# TG 18:1_24:1_22:6

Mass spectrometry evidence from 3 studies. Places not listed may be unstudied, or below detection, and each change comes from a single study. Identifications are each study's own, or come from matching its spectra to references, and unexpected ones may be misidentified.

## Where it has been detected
HCT116 spheroids (Homo sapiens) [1 study]
HT-29 spheroids (Homo sapiens) [1 study]
adrenal gland (Mus musculus) [1 study]
brown adipose tissue (Mus musculus) [1 study]
adipose tissue (Mus musculus) [1 study]